## Gallus gallus Diphosphomevalonate decarboxylase (MVD)

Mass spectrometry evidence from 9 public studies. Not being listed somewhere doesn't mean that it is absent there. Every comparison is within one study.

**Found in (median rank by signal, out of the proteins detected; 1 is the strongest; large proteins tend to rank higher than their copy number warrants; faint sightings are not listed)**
- DT40 cells  rank 500 of 5100 (2 studies, 370 to 620)
- midbrain  rank 700 of 5800 (1 study)
- liver  rank 800 of 5300 (1 study)
- chondrogenic micromass culture  rank 900 of 5900 (1 study)
- brain  rank 1300 of 6300 (1 study)
- embryonic fibroblasts  rank 1000 of 2300 (1 study)
- bursa of Fabricius (Gallus gallus with Reticuloendotheliosis virus)  rank 3200 of 5600 (1 study)

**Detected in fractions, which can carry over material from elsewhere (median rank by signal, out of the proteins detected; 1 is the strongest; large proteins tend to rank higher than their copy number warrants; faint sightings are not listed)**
- DT40 cells, chromatin  rank 160 of 4200 (1 study)

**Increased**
- chondrogenic micromass cultures from chicken embryonic limb bud chondroprogenitor cells | day 6 vs day 1 of chondrogenic culture | 1.9x (n=3)

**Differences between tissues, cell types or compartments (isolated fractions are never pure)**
- Gallus gallus embryo cells | migrasomes (collagen) vs cell body | 1.7x lower (n=3)
- Gallus gallus embryo cells | migrasomes (trypsin) vs cell body | 1.7x lower (n=2)